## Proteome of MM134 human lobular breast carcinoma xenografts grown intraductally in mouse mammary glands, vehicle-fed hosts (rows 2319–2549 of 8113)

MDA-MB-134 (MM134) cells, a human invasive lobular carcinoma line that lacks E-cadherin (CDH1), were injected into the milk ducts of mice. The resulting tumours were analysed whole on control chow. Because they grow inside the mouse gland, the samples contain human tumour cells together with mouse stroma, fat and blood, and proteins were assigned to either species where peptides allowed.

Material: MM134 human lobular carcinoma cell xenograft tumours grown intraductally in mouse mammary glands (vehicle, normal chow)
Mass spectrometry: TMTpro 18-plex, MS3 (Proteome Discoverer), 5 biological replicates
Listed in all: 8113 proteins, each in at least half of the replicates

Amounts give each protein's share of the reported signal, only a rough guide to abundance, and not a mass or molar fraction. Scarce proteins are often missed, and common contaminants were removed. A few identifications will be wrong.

| Rank | Gene name | Protein name | Organism | Amount (%) |
| --- | --- | --- | --- | --- |
| 2319 | DNM1L | Dynamin-1-like protein | Homo sapiens | 0.012 |
| 2320 | Mfap1b | Microfibrillar-associated protein 1B | Mus musculus | 0.012 |
| 2321 | AKT2 | RAC-beta serine/threonine-protein kinase | Homo sapiens | 0.012 |
| 2322 | COQ5 | 2-methoxy-6-polyprenyl-1,4-benzoquinol methylase, mitochondrial | Homo sapiens | 0.012 |
| 2323 | Abcf1 | ATP-binding cassette sub-family F member 1 | Mus musculus | 0.012 |
| 2324 | NAA25 | N-alpha-acetyltransferase 25, NatB auxiliary subunit | Homo sapiens | 0.012 |
| 2325 | RALA | Ras-related protein Ral-A | Homo sapiens | 0.012 |
| 2326 | FBLN1 | Fibulin-1 | Homo sapiens | 0.012 |
| 2327 | FBLL1 | RNA 2'-O-methyltransferase FBLL1 | Homo sapiens | 0.012 |
| 2328 | CCNK | Cyclin-K | Homo sapiens | 0.012 |
| 2329 | RBP1 | Retinol-binding protein 1 | Homo sapiens | 0.012 |
| 2330 | NLE1 | Notchless protein homolog 1 | Homo sapiens | 0.012 |
| 2331 | S100A1 | Protein S100-A1 | Homo sapiens | 0.012 |
| 2332 | RELL1 | RELT-like protein 1 | Homo sapiens | 0.012 |
| 2333 | B2M | Beta-2-microglobulin | Homo sapiens | 0.012 |
| 2334 | PCIF1 | mRNA (2'-O-methyladenosine-N(6)-)-methyltransferase | Homo sapiens | 0.012 |
| 2335 | POP1 | Ribonucleases P/MRP protein subunit POP1 | Homo sapiens | 0.011 |
| 2336 | MYO1B | Unconventional myosin-Ib | Homo sapiens | 0.011 |
| 2337 | UACA | Uveal autoantigen with coiled-coil domains and ankyrin repeats | Homo sapiens | 0.011 |
| 2338 | BSG | Basigin | Homo sapiens | 0.011 |
| 2339 | Mccc2 | Methylcrotonoyl-CoA carboxylase beta chain, mitochondrial | Mus musculus | 0.011 |
| 2340 | Sec31a | Protein transport protein Sec31A | Mus musculus | 0.011 |
| 2341 | CCDC22 | Coiled-coil domain-containing protein 22 | Homo sapiens | 0.011 |
| 2342 | SPRYD4 | SPRY domain-containing protein 4 | Homo sapiens | 0.011 |
| 2343 | ARMCX3 | Armadillo repeat-containing X-linked protein 3 | Homo sapiens | 0.011 |
| 2344 | BPNT2 | Golgi-resident adenosine 3',5'-bisphosphate 3'-phosphatase | Homo sapiens | 0.011 |
| 2345 | SEC23IP | SEC23-interacting protein | Homo sapiens | 0.011 |
| 2346 | DDRGK1 | DDRGK domain-containing protein 1 | Homo sapiens | 0.011 |
| 2347 | Iscu | Iron-sulfur cluster assembly enzyme ISCU | Mus musculus | 0.011 |
| 2348 | AKAP13 | A-kinase anchor protein 13 | Homo sapiens | 0.011 |
| 2349 | SPINT2 | Kunitz-type protease inhibitor 2 | Homo sapiens | 0.011 |
| 2350 | CLSTN2 | Calsyntenin-2 | Homo sapiens | 0.011 |
| 2351 | GSDMD | Gasdermin-D | Homo sapiens | 0.011 |
| 2352 | Capza2 | F-actin-capping protein subunit alpha-2 | Mus musculus | 0.011 |
| 2353 | FAHD1 | Oxaloacetate tautomerase FAHD1, mitochondrial | Homo sapiens | 0.011 |
| 2354 | Tmem230 | Transmembrane protein 230 | Mus musculus | 0.011 |
| 2355 | ARPC4 | Actin-related protein 2/3 complex subunit 4 | Homo sapiens | 0.011 |
| 2356 | EIF4E | Eukaryotic translation initiation factor 4E | Homo sapiens | 0.011 |
| 2357 | Anxa6 | Annexin A6 | Mus musculus | 0.011 |
| 2358 | PDE4DIP | Myomegalin | Homo sapiens | 0.011 |
| 2359 | DDX27 | Probable ATP-dependent RNA helicase DDX27 | Homo sapiens | 0.011 |
| 2360 | HDLBP | Vigilin | Homo sapiens | 0.011 |
| 2361 | SNX5 | Sorting nexin-5 | Homo sapiens | 0.011 |
| 2362 | CYP20A1 | Cytochrome P450 20A1 | Homo sapiens | 0.011 |
| 2363 | ECHDC2 | Enoyl-CoA hydratase domain-containing protein 2, mitochondrial | Homo sapiens | 0.011 |
| 2364 | Sntb2 | Beta-2-syntrophin | Mus musculus | 0.011 |
| 2365 | Eprs1 | Bifunctional glutamate/proline--tRNA ligase | Mus musculus | 0.011 |
| 2366 | Clic1 | Chloride intracellular channel protein 1 | Mus musculus | 0.011 |
| 2367 | Amdhd2 | N-acetylglucosamine-6-phosphate deacetylase | Mus musculus | 0.011 |
| 2368 | Hp | Haptoglobin | Mus musculus | 0.011 |
| 2369 | TNPO3 | Transportin-3 | Homo sapiens | 0.011 |
| 2370 | RNMT | mRNA cap guanine-N(7) methyltransferase | Homo sapiens | 0.011 |
| 2371 | Cct6a | T-complex protein 1 subunit zeta | Mus musculus | 0.011 |
| 2372 | PKN2 | Serine/threonine-protein kinase N2 | Homo sapiens | 0.011 |
| 2373 | PPM1A | Protein phosphatase 1A | Homo sapiens | 0.011 |
| 2374 | SHANK2 | SH3 and multiple ankyrin repeat domains protein 2 | Homo sapiens | 0.011 |
| 2375 | AACS | Acetoacetyl-CoA synthetase | Homo sapiens | 0.011 |
| 2376 | FUCA2 | Plasma alpha-L-fucosidase | Homo sapiens | 0.011 |
| 2377 | UBE2O | (E3-independent) E2 ubiquitin-conjugating enzyme | Homo sapiens | 0.011 |
| 2378 | HGS | Hepatocyte growth factor-regulated tyrosine kinase substrate | Homo sapiens | 0.011 |
| 2379 | KRAS | GTPase KRas | Homo sapiens | 0.011 |
| 2380 | PROM2 | Prominin-2 | Homo sapiens | 0.011 |
| 2381 | MRI1 | Methylthioribose-1-phosphate isomerase | Homo sapiens | 0.011 |
| 2382 | CEP131 | Centrosomal protein of 131 kDa | Homo sapiens | 0.011 |
| 2383 | Flnc | Filamin-C | Mus musculus | 0.011 |
| 2384 | ARPC5 | Actin-related protein 2/3 complex subunit 5 | Homo sapiens | 0.011 |
| 2385 | RBMXL1 | RNA binding motif protein, X-linked-like-1 | Homo sapiens | 0.011 |
| 2386 | RPP25 | Ribonuclease P protein subunit p25 | Homo sapiens | 0.011 |
| 2387 | DNMT3A | DNA (cytosine-5)-methyltransferase 3A | Homo sapiens | 0.011 |
| 2388 | SLC1A5 | Neutral amino acid transporter B(0) | Homo sapiens | 0.011 |
| 2389 | GUK1 | Guanylate kinase | Homo sapiens | 0.011 |
| 2390 | TMX2 | Thioredoxin-related transmembrane protein 2 | Homo sapiens | 0.011 |
| 2391 | CTSA | Lysosomal protective protein | Homo sapiens | 0.011 |
| 2392 | MAIP1 | m-AAA protease-interacting protein 1, mitochondrial | Homo sapiens | 0.011 |
| 2393 | KYAT1 | Kynurenine--oxoglutarate transaminase 1 | Homo sapiens | 0.011 |
| 2394 | TSTD1 | Thiosulfate:glutathione sulfurtransferase | Homo sapiens | 0.011 |
| 2395 | RPS26 | Small ribosomal subunit protein eS26 | Homo sapiens | 0.011 |
| 2396 | Sh3bgrl3 | SH3 domain-binding glutamic acid-rich-like protein 3 | Mus musculus | 0.011 |
| 2397 | DGLUCY | D-glutamate cyclase, mitochondrial | Homo sapiens | 0.011 |
| 2398 | Cnp | 2',3'-cyclic-nucleotide 3'-phosphodiesterase | Mus musculus | 0.011 |
| 2399 | CYCS | Cytochrome c | Homo sapiens | 0.011 |
| 2400 | RAB3GAP1 | Rab3 GTPase-activating protein catalytic subunit | Homo sapiens | 0.011 |
| 2401 | PPP5C | Serine/threonine-protein phosphatase 5 | Homo sapiens | 0.011 |
| 2402 | EEF1A1 | Elongation factor 1-alpha 1 | Homo sapiens | 0.011 |
| 2403 | Actn1 | Alpha-actinin-1 | Mus musculus | 0.011 |
| 2404 | Lgals3 | Galectin-3 | Mus musculus | 0.011 |
| 2405 | AHCTF1 | Protein ELYS | Homo sapiens | 0.011 |
| 2406 | Vamp4 | Vesicle-associated membrane protein 4 | Mus musculus | 0.011 |
| 2407 | EED | Polycomb protein EED | Homo sapiens | 0.011 |
| 2408 | Immt | MICOS complex subunit Mic60 | Mus musculus | 0.011 |
| 2409 | SLC25A1 | Tricarboxylate transport protein, mitochondrial | Homo sapiens | 0.011 |
| 2410 | EFHD1 | EF-hand domain-containing protein D1 | Homo sapiens | 0.011 |
| 2411 | PYGB | Glycogen phosphorylase, brain form | Homo sapiens | 0.011 |
| 2412 | CETN2 | Centrin-2 | Homo sapiens | 0.011 |
| 2413 | NDRG3 | Protein NDRG3 | Homo sapiens | 0.011 |
| 2414 | PPP1R2 | Protein phosphatase inhibitor 2 | Homo sapiens | 0.011 |
| 2415 | BDH1 | D-beta-hydroxybutyrate dehydrogenase, mitochondrial | Homo sapiens | 0.011 |
| 2416 | Samhd1 | Deoxynucleoside triphosphate triphosphohydrolase SAMHD1 | Mus musculus | 0.011 |
| 2417 | ABCC3 | ATP-binding cassette sub-family C member 3 | Homo sapiens | 0.011 |
| 2418 | RAD50 | DNA repair protein RAD50 | Homo sapiens | 0.011 |
| 2419 | GLB1 | Beta-galactosidase | Homo sapiens | 0.011 |
| 2420 | XPOT | Exportin-T | Homo sapiens | 0.011 |
| 2421 | HM13 | Signal peptide peptidase | Homo sapiens | 0.011 |
| 2422 | CIZ1 | Cip1-interacting zinc finger protein | Homo sapiens | 0.011 |
| 2423 | Txn2 | Thioredoxin, mitochondrial | Mus musculus | 0.011 |
| 2424 | Itgb1 | Integrin beta-1 | Mus musculus | 0.011 |
| 2425 | CEP43 | Centrosomal protein 43 | Homo sapiens | 0.011 |
| 2426 | CSE1L | Exportin-2 | Homo sapiens | 0.011 |
| 2427 | MLPH | Melanophilin | Homo sapiens | 0.011 |
| 2428 | LARP4B | La-related protein 4B | Homo sapiens | 0.011 |
| 2429 | QTRT1 | Queuine tRNA-ribosyltransferase catalytic subunit 1 | Homo sapiens | 0.011 |
| 2430 | CTSH | Pro-cathepsin H | Homo sapiens | 0.011 |
| 2431 | LIPA | Lysosomal acid lipase/cholesteryl ester hydrolase | Homo sapiens | 0.011 |
| 2432 | DCTN3 | Dynactin subunit 3 | Homo sapiens | 0.011 |
| 2433 | KAT6A | Histone acetyltransferase KAT6A | Homo sapiens | 0.011 |
| 2434 | Lyar | Cell growth-regulating nucleolar protein | Mus musculus | 0.011 |
| 2435 | UFSP2 | Ufm1-specific protease 2 | Homo sapiens | 0.011 |
| 2436 | ZFYVE16 | Zinc finger FYVE domain-containing protein 16 | Homo sapiens | 0.011 |
| 2437 | MRPL22 | Large ribosomal subunit protein uL22m | Homo sapiens | 0.011 |
| 2438 | NOC2L | Nucleolar complex protein 2 homolog | Homo sapiens | 0.011 |
| 2439 | TERF2 | Telomeric repeat-binding factor 2 | Homo sapiens | 0.011 |
| 2440 | ATN1 | Atrophin-1 | Homo sapiens | 0.011 |
| 2441 | TMEM205 | Transmembrane protein 205 | Homo sapiens | 0.011 |
| 2442 | SFXN3 | Sideroflexin-3 | Homo sapiens | 0.011 |
| 2443 | HACL1 | 2-hydroxyacyl-CoA lyase 1 | Homo sapiens | 0.011 |
| 2444 | Gap43 | Neuromodulin | Mus musculus | 0.011 |
| 2445 | Fth1 | Ferritin heavy chain | Mus musculus | 0.011 |
| 2446 | Blmh | Bleomycin hydrolase | Mus musculus | 0.011 |
| 2447 | CANT1 | Soluble calcium-activated nucleotidase 1 | Homo sapiens | 0.011 |
| 2448 | CAPS | Calcyphosin | Homo sapiens | 0.011 |
| 2449 | Ptpra | Receptor-type tyrosine-protein phosphatase alpha | Mus musculus | 0.011 |
| 2450 | EIF6 | Eukaryotic translation initiation factor 6 | Homo sapiens | 0.011 |
| 2451 | PPIF | Peptidyl-prolyl cis-trans isomerase F, mitochondrial | Homo sapiens | 0.011 |
| 2452 | UHRF1 | E3 ubiquitin-protein ligase UHRF1 | Homo sapiens | 0.011 |
| 2453 | TSN | Translin | Homo sapiens | 0.011 |
| 2454 | TBCC | Tubulin-specific chaperone C | Homo sapiens | 0.011 |
| 2455 | PMPCA | Mitochondrial-processing peptidase subunit alpha | Homo sapiens | 0.011 |
| 2456 | PCF11 | Pre-mRNA cleavage complex 2 protein Pcf11 | Homo sapiens | 0.011 |
| 2457 | Efemp1 | EGF-containing fibulin-like extracellular matrix protein 1 | Mus musculus | 0.011 |
| 2458 | RPL9 | Large ribosomal subunit protein uL6 | Homo sapiens | 0.011 |
| 2459 | LRRC59 | Leucine-rich repeat-containing protein 59 | Homo sapiens | 0.011 |
| 2460 | BAZ1B | Tyrosine-protein kinase BAZ1B | Homo sapiens | 0.011 |
| 2461 | ACTC1 | Actin, alpha cardiac muscle 1 | Homo sapiens | 0.011 |
| 2462 | COG2 | Conserved oligomeric Golgi complex subunit 2 | Homo sapiens | 0.011 |
| 2463 | Txnrd1 | Thioredoxin reductase 1, cytoplasmic | Mus musculus | 0.011 |
| 2464 | TMEM65 | Transmembrane protein 65 | Homo sapiens | 0.011 |
| 2465 | MTIF2 | Translation initiation factor IF-2, mitochondrial | Homo sapiens | 0.011 |
| 2466 | Klkb1 | Plasma kallikrein | Mus musculus | 0.011 |
| 2467 | Trim32 | E3 ubiquitin-protein ligase TRIM32 | Mus musculus | 0.011 |
| 2468 | MRPS35 | Small ribosomal subunit protein mS35 | Homo sapiens | 0.011 |
| 2469 | ANXA4 | Annexin A4 | Homo sapiens | 0.011 |
| 2470 | Rcn3 | Reticulocalbin-3 | Mus musculus | 0.011 |
| 2471 | Crip1 | Cysteine-rich protein 1 | Mus musculus | 0.011 |
| 2472 | PPP2R5D | Serine/threonine-protein phosphatase 2A 56 kDa regulatory subunit delta isoform | Homo sapiens | 0.011 |
| 2473 | Hmgn1 | Non-histone chromosomal protein HMG-14 | Mus musculus | 0.011 |
| 2474 | EPB41L2 | Band 4.1-like protein 2 | Homo sapiens | 0.011 |
| 2475 | Nedd4 | E3 ubiquitin-protein ligase NEDD4 | Mus musculus | 0.011 |
| 2476 | APTX | Aprataxin | Homo sapiens | 0.011 |
| 2477 | CSNK1A1 | Casein kinase I isoform alpha | Homo sapiens | 0.011 |
| 2478 | CAB39L | Calcium-binding protein 39-like | Homo sapiens | 0.011 |
| 2479 | Eps15 | Epidermal growth factor receptor substrate 15 | Mus musculus | 0.011 |
| 2480 | NOL7 | U3 small nucleolar RNA-associated protein NOL7 | Homo sapiens | 0.011 |
| 2481 | RDH16 | Retinol dehydrogenase 16 | Homo sapiens | 0.011 |
| 2482 | NRAS | GTPase NRas | Homo sapiens | 0.011 |
| 2483 | CD81 | CD81 antigen | Homo sapiens | 0.011 |
| 2484 | Mpp1 | 55 kDa erythrocyte membrane protein | Mus musculus | 0.011 |
| 2485 | Myof | Myoferlin | Mus musculus | 0.011 |
| 2486 | C1qa | Complement C1q subcomponent subunit A | Mus musculus | 0.011 |
| 2487 | MMAA | Methylmalonic aciduria type A protein, mitochondrial | Homo sapiens | 0.011 |
| 2488 | KPNA3 | Importin subunit alpha-4 | Homo sapiens | 0.011 |
| 2489 | CPNE3 | Copine-3 | Homo sapiens | 0.011 |
| 2490 | ACACA | Acetyl-CoA carboxylase 1 | Homo sapiens | 0.011 |
| 2491 | BORCS5 | BLOC-1-related complex subunit 5 | Homo sapiens | 0.011 |
| 2492 | POLE4 | DNA polymerase epsilon subunit 4 | Homo sapiens | 0.011 |
| 2493 | P4HA1 | Prolyl 4-hydroxylase subunit alpha-1 | Homo sapiens | 0.011 |
| 2494 | Ublcp1 | Ubiquitin-like domain-containing CTD phosphatase 1 | Mus musculus | 0.011 |
| 2495 | RPA2 | Replication protein A 32 kDa subunit | Homo sapiens | 0.011 |
| 2496 | ELOA | Elongin-A | Homo sapiens | 0.011 |
| 2497 | SPIN1 | Spindlin-1 | Homo sapiens | 0.011 |
| 2498 | LSM14B | Protein LSM14 homolog B | Homo sapiens | 0.011 |
| 2499 | PLAA | Phospholipase A-2-activating protein | Homo sapiens | 0.011 |
| 2500 | UBXN4 | UBX domain-containing protein 4 | Homo sapiens | 0.011 |
| 2501 | APBB1 | Amyloid beta precursor protein binding family B member 1 | Homo sapiens | 0.011 |
| 2502 | HOMER2 | Homer protein homolog 2 | Homo sapiens | 0.011 |
| 2503 | EIF3J | Eukaryotic translation initiation factor 3 subunit J | Homo sapiens | 0.011 |
| 2504 | DHRS1 | Dehydrogenase/reductase SDR family member 1 | Homo sapiens | 0.011 |
| 2505 | UBXN7 | UBX domain-containing protein 7 | Homo sapiens | 0.011 |
| 2506 | Nkiras2 | NF-kappa-B inhibitor-interacting Ras-like protein 2 | Mus musculus | 0.011 |
| 2507 | Tppp3 | Tubulin polymerization-promoting protein family member 3 | Mus musculus | 0.011 |
| 2508 | NIF3L1 | NIF3-like protein 1 | Homo sapiens | 0.011 |
| 2509 | GEMIN5 | Gem-associated protein 5 | Homo sapiens | 0.011 |
| 2510 | Czib | CXXC motif containing zinc binding protein | Mus musculus | 0.011 |
| 2511 | VTA1 | Vacuolar protein sorting-associated protein VTA1 homolog | Homo sapiens | 0.011 |
| 2512 | Hsp90aa1 | Heat shock protein HSP 90-alpha | Mus musculus | 0.011 |
| 2513 | BCKDHB | 2-oxoisovalerate dehydrogenase subunit beta, mitochondrial | Homo sapiens | 0.011 |
| 2514 | TMED1 | Transmembrane emp24 domain-containing protein 1 | Homo sapiens | 0.011 |
| 2515 | AARSD1 | Alanyl-tRNA editing protein Aarsd1 | Homo sapiens | 0.011 |
| 2516 | Hspa1l | Heat shock 70 kDa protein 1-like | Mus musculus | 0.011 |
| 2517 | Timm9 | Mitochondrial import inner membrane translocase subunit Tim9 | Mus musculus | 0.011 |
| 2518 | LRRFIP2 | Leucine-rich repeat flightless-interacting protein 2 | Homo sapiens | 0.011 |
| 2519 | TMA7 | Translation machinery-associated protein 7 | Homo sapiens | 0.011 |
| 2520 | Rwdd1 | RWD domain-containing protein 1 | Mus musculus | 0.011 |
| 2521 | SDSL | Serine dehydratase-like | Homo sapiens | 0.011 |
| 2522 | Sucla2 | Succinate--CoA ligase [ADP-forming] subunit beta, mitochondrial | Mus musculus | 0.011 |
| 2523 | DDX18 | ATP-dependent RNA helicase DDX18 | Homo sapiens | 0.011 |
| 2524 | Vamp3 | Vesicle-associated membrane protein 3 | Mus musculus | 0.011 |
| 2525 | FAM98A | Protein FAM98A | Homo sapiens | 0.011 |
| 2526 | DNPEP | Aspartyl aminopeptidase | Homo sapiens | 0.011 |
| 2527 | LSS | Lanosterol synthase | Homo sapiens | 0.011 |
| 2528 | Aqp1 | Aquaporin-1 | Mus musculus | 0.011 |
| 2529 | Glrx | Glutaredoxin-1 | Mus musculus | 0.011 |
| 2530 | SEPTIN8 | Septin-8 | Homo sapiens | 0.011 |
| 2531 | ARHGEF12 | Rho guanine nucleotide exchange factor 12 | Homo sapiens | 0.011 |
| 2532 | MYH10 | Myosin-10 | Homo sapiens | 0.011 |
| 2533 | Dpy30 | Protein dpy-30 homolog | Mus musculus | 0.011 |
| 2534 | NSMCE3 | Non-structural maintenance of chromosomes element 3 homolog | Homo sapiens | 0.011 |
| 2535 | C19orf53 | Leydig cell tumor 10 kDa protein homolog | Homo sapiens | 0.011 |
| 2536 | Capza1 | F-actin-capping protein subunit alpha-1 | Mus musculus | 0.01 |
| 2537 | NFKB1 | Nuclear factor NF-kappa-B p105 subunit | Homo sapiens | 0.01 |
| 2538 | GRPEL1 | GrpE protein homolog 1, mitochondrial | Homo sapiens | 0.01 |
| 2539 | TRIR | Telomerase RNA component interacting RNase | Homo sapiens | 0.01 |
| 2540 | PLGRKT | Plasminogen receptor (KT) | Homo sapiens | 0.01 |
| 2541 | NDUFS7 | NADH dehydrogenase [ubiquinone] iron-sulfur protein 7, mitochondrial | Homo sapiens | 0.01 |
| 2542 | RBM27 | RNA-binding protein 27 | Homo sapiens | 0.01 |
| 2543 | HINT1 | Adenosine 5'-monophosphoramidase HINT1 | Homo sapiens | 0.01 |
| 2544 | STMN3 | Stathmin-3 | Homo sapiens | 0.01 |
| 2545 | FMR1 | Fragile X messenger ribonucleoprotein 1 | Homo sapiens | 0.01 |
| 2546 | PHIP | PH-interacting protein | Homo sapiens | 0.01 |
| 2547 | SF3B6 | Splicing factor 3B subunit 6 | Homo sapiens | 0.01 |
| 2548 | NFIC | Nuclear factor 1 C-type | Homo sapiens | 0.01 |
| 2549 | MAP2K2 | Dual specificity mitogen-activated protein kinase kinase 2 | Homo sapiens | 0.01 |